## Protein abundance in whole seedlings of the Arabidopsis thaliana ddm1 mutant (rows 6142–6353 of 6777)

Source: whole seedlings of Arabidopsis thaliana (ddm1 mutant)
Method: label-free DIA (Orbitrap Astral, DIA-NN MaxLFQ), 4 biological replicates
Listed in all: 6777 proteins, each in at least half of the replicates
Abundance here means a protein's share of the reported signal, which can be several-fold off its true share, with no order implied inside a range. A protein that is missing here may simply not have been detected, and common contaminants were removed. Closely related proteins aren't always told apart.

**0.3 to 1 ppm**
Symbol,Protein
EXPRS,carnosine N-methyltransferase
FEY,Dehydrogenase/reductase SDR family member FEY
FTSH10,"ATP-dependent zinc metalloprotease FTSH 10, mitochondrial"
LCD,L-cysteine desulfhydrase
NAP1,Protein NAP1
T29H11_70,Alpha/beta-Hydrolases superfamily protein

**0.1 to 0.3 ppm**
Gene,Protein
ABC1K7,"Protein ACTIVITY OF BC1 COMPLEX KINASE 7, chloroplastic"
ABCD1,ABC transporter D family member 1
ACD22.3,Alpha-crystallin domain-containing protein 22.3
ACS10,Probable aminotransferase ACS10
AP22.38,G-protein coupled receptor
APE1L,DNA-(apurinic or apyrimidinic site) endonuclease
APR1,"5'-adenylylsulfate reductase 1, chloroplastic"
APY1,Apyrase 1
ARAC5,Rac-like GTP-binding protein ARAC5
ARF7,Auxin response factor 7
ASG2,Protein ALTERED SEED GERMINATION 2
At1g04780,Ankyrin repeat family protein
At1g09500,At1g09500/F14J9_16
At1g15860,Defective in cullin neddylation protein
At1g17350,Probable complex I intermediate-associated protein 30
At1g18250,Thaumatin-like protein
At1g20050,"Probable 3-beta-hydroxysteroid-Delta(8),Delta(7)-isomerase"
At1g22800,"Putative methyltransferase At1g22800, mitochondrial"
At1g23400,"CRS2-associated factor 2, chloroplastic"
At1g24800/At1g24881/At1g25055/…,F-box/kelch-repeat protein At1g24800
At1g27030,2-oxoadipate dioxygenase/decarboxylase
At1g30300,At1g30300
At1g33270,Patatin
At1g35220,FAM91 carboxy-terminus protein
At1g53345,DHHA1 domain protein
At1g58280,Phosphoglycerate mutase-like protein 2
At1g63010,SPX domain-containing membrane protein At1g63010
At1g69160,Protein BIG GRAIN 1-like E
At1g71790,F-actin-capping protein subunit beta
At1g78200,Probable protein phosphatase 2C 17
AT1TE36035.B__longsense__AT1TE36035.B.1:,
AT1TE38940__longsense__AT1TE38940.11:187,
At2g23890,"HAD-superfamily hydrolase, subfamily IG, 5'-nucleotidase"
At2g26780,ARM repeat superfamily protein
At2g27360,GDSL esterase/lipase At2g27360
At2g28600,P-loop containing nucleoside triphosphate hydrolases superfamily protein
At2g40630,At2g40630/T2P4.2
At2g40860/At2g40870,Protein kinase and PP2C-like domain-containing protein
At2g44510,Protein BCCIP homolog
At3g03570,"Signal transducer, putative (DUF3550/UPF0682)"
At3g04490,Exportin-4
At3g07460,Transmembrane protein
At3g08960,ARM repeat superfamily protein
At3g13150,Pentatricopeptide repeat-containing protein At3g13150
At3g23540,Alpha/beta-Hydrolases superfamily protein
At3g28220,AT3g28220/T19D11_3
At3g33530,Transducin family protein / WD-40 repeat family protein
At3g49725,"GTP-binding protein At3g49725, chloroplastic"
AT3TE22200.B__longsense__AT3TE22200.B.1:,
AT3TE54005__longsense__AT3TE54005.1:462:,
At4g10730,Protein kinase superfamily protein
At4g28450,DDB1- and CUL4-associated factor 13
At4g30780,ATP-dependent DNA helicase
At4g37820,Transmembrane protein
At5g11840,At5g11840
At5g13200,GEM-like protein 5
At5g13590,Uncharacterized protein
At5g15750,U3 small nucleolar ribonucleoprotein protein IMP3
At5g18640,Alpha/beta-Hydrolases superfamily protein
At5g19120,AT5g19120/T24G5_20
At5g25770,Alpha/beta-Hydrolases superfamily protein
At5g26734,AT5G26740 protein
At5g43745,Putative ion channel POLLUX-like 2
At5g47430,E3 ubiquitin ligase PQT3-like
At5g49220,Uncharacterized protein At5g49220
At5g60170,RNA binding (RRM/RBD/RNP motifs) family protein
At5g64500,Probable sphingolipid transporter spinster homolog 2
AT5TE41870__firstsense__AT5TE41870.4:126,
AT5TE51685__longsense__AT5TE51685.1:351:,
ATG13A,Autophagy-related protein 13a
ATG18H,Autophagy-related protein 18h
ATG5,Autophagy protein 5
ATRADA,DNA repair protein RadA-like protein
B'BETA,Serine/threonine protein phosphatase 2A 57 kDa regulatory subunit B' beta isoform
B'THETA,Serine/threonine protein phosphatase 2A 57 kDa regulatory subunit B' theta isoform
BHLH3,Transcription factor bHLH3
BLH10,BEL1-like homeodomain protein 10
BLH3,BEL1-like homeodomain protein 3
BSK3,Serine/threonine-protein kinase BSK3
BUD13,At1g31870
CBSX6,CBS domain-containing protein CBSX6
CCR4-2,Carbon catabolite repressor protein 4 homolog 2
CDKD-2,Cyclin-dependent kinase D-2
CG1,Zinc finger CCCH domain-containing protein 16
CPK13,Calcium-dependent protein kinase 13
CpNIFS3,"Probable L-cysteine desulfhydrase, chloroplastic"
CRK19,Cysteine-rich receptor-like protein kinase 19
CSTF64,Cleavage stimulating factor 64
CYP94D2,"Cytochrome P450, family 94, subfamily D, polypeptide 2"
DELTA-ADR,AP-3 complex subunit delta
DHYPRP1,Protease inhibitor/seed storage/lipid transfer protein (LTP) family protein
DPB,Transcription factor-like protein DPB
DPL1,Sphingosine-1-phosphate lyase
EXO70D3,Exocyst subunit Exo70 family protein
F24I3.150,Glutaredoxin family protein
F26A9.19,At1g71430
F2A19.90,Pectin lyase-like superfamily protein
F9G14_20,At5g02710
F9K21.210,RNA binding (RRM/RBD/RNP motifs) family protein
FAR1,Fatty acyl-CoA reductase 1
FEN1,Flap endonuclease 1
FH14,Formin-like protein 14
FKGP,Bifunctional fucokinase/GDP-fucose pyrophosphorylase
GCD3,Non-lysosomal glucosylceramidase
GDP1,G-patch domain-containing protein 1
GHR1,LRR receptor-like serine/threonine-protein kinase GHR1
GPI8,Peptidase C13 family
GRV2,DnaJ homolog subfamily C GRV2
GT19,Probable xyloglucan galactosyltransferase GT19
HIPP05,Heavy metal-associated isoprenylated plant protein 5
HISN5A,"Imidazoleglycerol-phosphate dehydratase 1, chloroplastic"
HMG1,3-hydroxy-3-methylglutaryl-coenzyme A reductase 1
HSFA1B,Heat stress transcription factor A-1b
ICDH,Peroxisomal isocitrate dehydrogenase [NADP]
INDH,"Iron-sulfur protein required for NADH dehydrogenase, mitochondrial"
IP5P15,Type II inositol polyphosphate 5-phosphatase 15
IQM3,IQ domain-containing protein IQM3
KCS8,3-ketoacyl-CoA synthase 8
KIN14M,Kinesin-like protein KIN-14M
KIN7C,"Kinesin-like protein KIN-7C, mitochondrial"
KINB1,SNF1-related protein kinase regulatory subunit beta-1
LACS3,Long chain acyl-CoA synthetase 3
MBB18.15,Proline-rich spliceosome-associated (PSP) family protein / zinc knuckle (CCHC-type) family protein
MBD4,Methyl-CpG-binding domain-containing protein 4
MED18,Mediator of RNA polymerase II transcription subunit 18
MED32,Mediator of RNA polymerase II transcription subunit 32
MED8,Mediator of RNA polymerase II transcription subunit 8
MGL,Methionine gamma-lyase
MHM17.12,At5g57000
MKP1,Protein-tyrosine-phosphatase MKP1
MLO1,MLO-like protein 1
MNL12.14,COP1-interacting protein-like protein
MOC1,"Holliday junction resolvase MOC1, chloroplastic"
MPK15,Mitogen-activated protein kinase 15
MUD21.5,Ran-binding protein in the microtubule-organising centre protein
MUG13.8,Cystatin/monellin superfamily protein
MUR4/At4g20460,UDP-arabinose 4-epimerase 1
NIT4,Bifunctional nitrilase/nitrile hydratase NIT4
NLE1,Notchless protein homolog
NPC6,Non-specific phospholipase C6
NSRA,Nuclear speckle RNA-binding protein A
NTMC2T6.1,C2 domain-containing protein At1g53590
NUDT27,"Nudix hydrolase 27, chloroplastic"
OFUT39,O-fucosyltransferase 39
OXA1L,Mitochondrial inner membrane protein OXA1-like
PABN3,Polyadenylate-binding protein 3
PAE9,Pectin acetylesterase 9
PAGR,Protein PECTIC ARABINOGALACTAN SYNTHESIS-RELATED
PAH1,Phosphatidate phosphatase PAH1
PAT19,Probable protein S-acyltransferase 19
PCFS4,Polyadenylation and cleavage factor homolog 4
PDLP2,Plasmodesmata-located protein 2
PEX19-2,Peroxisome biogenesis protein 19-2
PFC1,"Ribosomal RNA small subunit methyltransferase, chloroplastic"
PFK2,ATP-dependent 6-phosphofructokinase 2
PHF1,SEC12-like protein 1
PIR,Protein PIR
PME8,Probable pectinesterase 8
PMEI3,Pectinesterase inhibitor 3
PRMT12,Probable protein arginine N-methyltransferase 1.2
RBL,Protein RBL
RGLG1,E3 ubiquitin-protein ligase RGLG1
RH29,Putative DEAD-box ATP-dependent RNA helicase 29
RH40,DEAD-box ATP-dependent RNA helicase 40
RH57,DEAD-box ATP-dependent RNA helicase 57
RHC1A,Probable E3 ubiquitin-protein ligase RHC1A
RP2,"Pyruvate, phosphate dikinase regulatory protein 2"
RPT2B,26S proteasome regulatory subunit 4 homolog B
RRA3,Arabinosyltransferase RRA3
RRP7,Ribosomal RNA-processing 7 protein
RS40,Serine/arginine-rich splicing factor RS40
RTNLB2,Reticulon-like protein B2
RUG3,"RCC1 domain-containing protein RUG3, mitochondrial"
SBE3,"1,4-alpha-glucan-branching enzyme 3, chloroplastic/amyloplastic"
SCPL27,Serine carboxypeptidase-like 27
SRG1,Protein SRG1
SUB1,AT4g08810/T32A17_120
SUN2,SUN domain-containing protein 2
SYP43,Syntaxin-43
SYP61,Syntaxin-61
T3F12.1,At4g08690
T7M13.16,Homeodomain-like superfamily protein
TAF7,Transcription initiation factor TFIID subunit 7
TCP5,Transcription factor TCP5
TERC,"Thylakoid membrane protein TERC, chloroplastic"
TFCD,Tubulin-folding cofactor D
TFIIB2,Transcription initiation factor IIB-2
TGD4,"Protein TRIGALACTOSYLDIACYLGLYCEROL 4, chloroplastic"
THO7B,THO complex subunit 7B
TLP-3,At1g75030
TOC120,"Translocase of chloroplast 120, chloroplastic"
TON2,Probable serine/threonine-protein phosphatase 2A regulatory subunit B'' subunit TON2
TRAPPC5,Trafficking protein particle complex subunit
TRZ3,"tRNase Z TRZ3, mitochondrial"
TTM1,Inorganic pyrophosphatase TTM1
UBP2,Ubiquitin carboxyl-terminal hydrolase 2
UBP9,Ubiquitin carboxyl-terminal hydrolase 9
UGT74E2,UDP-glycosyltransferase 74E2
UGT84A2,UDP-glycosyltransferase 84A2
UGT89A2,UDP-glycosyltransferase 89A2
UPL1,E3 ubiquitin-protein ligase UPL1
VPS52,Vacuolar protein sorting-associated protein 52 A
VSR6,Vacuolar-sorting receptor 6
WDL2,Protein WVD2-like 2
YY1,Zinc finger transcription factor YY1
ZHD5,Zinc-finger homeodomain protein 5